Pseudomonas aeruginosa PA14 proteome: combined SsoPox W263I and GcL lactonases versus inactive lactonase

P. aeruginosa PA14 cultures were treated with a mixture of two quorum-quenching lactonases. SsoPox W263I favours long-chain signals such as 3-oxo-C12 HSL, while GcL has broad specificity including C4 HSL. The comparison is with cultures given the catalytically inactive SsoPox 5A8. Both enzymes hydrolyse acyl-homoserine lactone autoinducers, disrupting the quorum-sensing network that controls virulence factors and biofilm.

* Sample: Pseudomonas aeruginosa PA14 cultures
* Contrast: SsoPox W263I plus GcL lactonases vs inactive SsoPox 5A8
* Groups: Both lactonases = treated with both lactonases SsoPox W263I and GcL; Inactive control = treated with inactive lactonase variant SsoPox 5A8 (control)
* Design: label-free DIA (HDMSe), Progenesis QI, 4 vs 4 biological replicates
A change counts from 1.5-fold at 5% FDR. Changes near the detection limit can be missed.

Of 194 proteins tested, 57 were higher and 61 lower in “Both lactonases” than in “Inactive control”.

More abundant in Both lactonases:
* lldD (L-lactate dehydrogenase): 58-fold
* PA14_63780 (Uncharacterized protein): 21-fold
* rplR (Large ribosomal subunit protein uL18): 18-fold
* PA14_53730 (Probable transcriptional regulator): 8.4-fold
* motB (Chemotaxis protein MotB): 8-fold
* PA14_13010 (Methionine ABC transporter substrate-binding protein): 6-fold
* PA14_67840 (Putative ABC-type amino acid transporter): 5.9-fold
* PA14_47490 (Putative enzyme): 5.5-fold
* ilvE (Branched-chain amino acid transferase): 5.4-fold
* PA14_28460 (DUF2789 domain-containing protein): 5.2-fold
* PA14_29330 (Uncharacterized protein): 5-fold
* hemC (Porphobilinogen deaminase): 4.9-fold
* accB (Biotin carboxyl carrier protein): 4.9-fold
* phoB (Two-component response regulator PhoB): 4.5-fold
* coaD (Phosphopantetheine adenylyltransferase): 4.4-fold
* fpr (Ferredoxin--NADP+ reductase): 4.3-fold
* PA14_41950 (Putative enoyl-CoA hydratase/isomerase): 4.1-fold
* pstS (Phosphate-binding protein PstS): 4-fold
* PA14_54180 (TonB-dependent receptor): 4-fold
* acpP (Acyl carrier protein): 3.8-fold
* purC (Phosphoribosylaminoimidazole-succinocarboxamide synthase): 3.8-fold
* hemB (Delta-aminolevulinic acid dehydratase): 3.5-fold
* oadA (Putative transcarboxylase subunit): 3.4-fold
* phoU (Phosphate-specific transport system accessory protein PhoU): 3.4-fold
* oprG (Outer membrane protein OprG): 3.4-fold
* rplX (Large ribosomal subunit protein uL24): 3.2-fold
* PA14_57930 (Putative ATP-binding component of ABC transporter): 3.2-fold
* efp (Elongation factor P): 3.1-fold
* rpsE (Small ribosomal subunit protein uS5): 2.9-fold
* mgtA (Mg(2+) transport ATPase, P-type 2): 2.9-fold
* PA14_40780 (DUF934 domain-containing protein): 2.8-fold
* rplQ (Large ribosomal subunit protein bL17): 2.7-fold
* PA14_64840 (Putative oxidoreductase): 2.6-fold
* ycgM (Putative fumarylacetoacetate hydrolase family protein): 2.4-fold
* rplW (Large ribosomal subunit protein uL23): 2.4-fold
* adhA (Alcohol dehydrogenase, zinc-containing): 2.3-fold
* ssb (Single-stranded DNA-binding protein): 2.3-fold
* fur (Ferric uptake regulation protein): 2.3-fold
* rpsQ (Small ribosomal subunit protein uS17): 2.3-fold
* frr (Ribosome-recycling factor): 2.3-fold
* PA14_57570 (Ubiquinol-cytochrome c reductase iron-sulfur subunit): 2.2-fold
* ccoP (Cbb3-type cytochrome c oxidase subunit): 2.1-fold
* msrA (Peptide methionine sulfoxide reductase MsrA): 2.1-fold
* PA14_13140 (DUF1329 domain-containing protein): 2.1-fold
* PA14_27710 (Dehydrogenase): 2-fold
* rplU (Large ribosomal subunit protein bL21): 1.9-fold
* ppnP (Pyrimidine/purine nucleoside phosphorylase): 1.9-fold
* PA14_61300 (Putative methyl-accepting chemotaxis protein (MCP)): 1.9-fold
* arcA (Arginine deiminase): 1.9-fold
* PA14_56590 (Putative universal stress protein): 1.8-fold
* prs (Ribose-phosphate pyrophosphokinase): 1.8-fold
* PA14_21220 (UspA domain-containing protein): 1.7-fold
* PA14_21960 (Putative ABC transporter, periplasmic substrate-binding protein): 1.7-fold
* bcp (Bacterioferritin comigratory protein): 1.7-fold
* PA14_11320 (DUF2796 domain-containing protein): 1.6-fold
* uspA (Putative universal stress protein): 1.6-fold
* clpA (Putative ClpA/B protease ATP binding subunit): 1.6-fold

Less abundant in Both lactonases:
* PA14_01490 (Putative hemolysin): 1300-fold
* iscU (Iron-sulfur cluster assembly scaffold protein IscU): 160-fold
* phzM (Probable phenazine-specific methyltransferase): 53-fold
* phzB2 (Phenazine biosynthesis protein PhzB 2): 48-fold
* PA14_18820 (Haem-oxygenase-associated N-terminal helices domain-containing protein): 27-fold
* PA14_48770 (Putative transcriptional regulator): 22-fold
* rmlB (dTDP-glucose 4,6-dehydratase): 22-fold
* PA14_18850 (Putative lyase): 22-fold
* mtnD (Acireductone dioxygenase): 16-fold
* phzD1 (Phenazine biosynthesis protein PhzD): 13-fold
* PA14_18070 (Putative periplasmic metal-binding protein): 12-fold
* PA14_70360 (DUF4124 domain-containing protein): 11-fold
* PA14_48590 (Methyltransferase domain-containing protein): 9.2-fold
* PA14_61190 (Putative hemolysin activation/secretion protein): 9.1-fold
* mexH (RND efflux membrane fusion protein): 8.5-fold
* PA14_13170 (Probable metal transporting P-type ATPase): 8-fold
* phzE2 (Phenazine biosynthesis protein PhzE): 7.6-fold
* PA14_34030 (Type VI secretion system tube protein Hcp): 7.1-fold
* rplD (Large ribosomal subunit protein uL4): 6.6-fold
* PA14_18810 (Haem-oxygenase-associated N-terminal helices domain-containing protein): 4.7-fold
* phzF1 (Probable phenazine biosynthesis protein): 4.6-fold
* opmD (Outer membrane protein): 4.4-fold
* pqsD (3-oxoacyl-[acyl-carrier-protein] synthase III): 3.9-fold
* PA14_26280 (Putative chemotaxis transducer): 3.8-fold
* PA14_05510 (UPF0312 protein PA14_05510): 3.7-fold
* PA14_54340 (DUF4845 domain-containing protein): 3.7-fold
* chiC (Chitinase): 3.6-fold
* PA14_18860 (Uncharacterized protein): 3.6-fold
* flgA (Flagella basal body P-ring formation protein FlgA): 3.4-fold
* PA14_50880 (Probable outer membrane protein): 3.1-fold
* oprM (Major intrinsic multiple antibiotic resistance efflux outer membrane protein OprM): 3-fold
* PA14_64520 (Putative bacterioferritin): 2.7-fold
* gcd (Glucose dehydrogenase): 2.7-fold
* PA14_40030 (Putative enzyme): 2.6-fold
* rpsH (Small ribosomal subunit protein uS8): 2.6-fold
* hflK (Protease subunit HflK): 2.6-fold
* PA14_44620 (Nucleoid-associated protein PA14_44620): 2.5-fold
* moaB2 (Molybdenum cofactor biosynthesis protein B): 2.5-fold
* purF (Amidophosphoribosyltransferase): 2.4-fold
* dsbG (Thiol:disulfide interchange protein DsbG): 2.4-fold
* PA14_47550 (Glutathione peroxidase): 2.4-fold
* PA14_56370 (Putative amidase/protease): 2.2-fold
* PA14_34840 (Putative non-ribosomal peptide synthetase): 2.2-fold
* gltA (Citrate synthase): 2.1-fold
* PA14_52060 (Dehydrogenase): 2.1-fold
* mexG (Putative membrane protein): 2.1-fold
* tpx (Probable thiol peroxidase): 2.1-fold
* carB (Carbamoyl-phosphate synthase large chain): 2.1-fold
* tal (Transaldolase): 2-fold
* ctpA (Putative carboxyl-terminal protease): 2-fold
* rpsI (Small ribosomal subunit protein uS9): 2-fold
* htpG (Chaperone protein HtpG): 1.9-fold
* PA14_68070 (Putative ABC transporter, periplasmic amino acid-binding protein): 1.9-fold
* metK (S-adenosylmethionine synthase): 1.9-fold
* PA14_62230 (Aminoglycoside phosphotransferase domain-containing protein): 1.9-fold
* ompH (Putative outer membrane protein OmpH): 1.9-fold
* gap2 (Glyceraldehyde-3-phosphate dehydrogenase-like protein): 1.8-fold
* rplO (Large ribosomal subunit protein uL15): 1.7-fold
* rplK (Large ribosomal subunit protein uL11): 1.6-fold
* nuoB (NADH-quinone oxidoreductase subunit B): 1.6-fold
* atpF (ATP synthase subunit b): 1.5-fold

The putative hemolysin PA14_01490 (RahU) and the Fe-S scaffold IscU fall most steeply, alongside phenazine biosynthesis enzymes (PhzM, PhzB2, PhzD1, PhzE2, PhzF1) and PqsD. L-lactate dehydrogenase LldD and phosphate-starvation proteins PhoB, PhoU and PstS rise.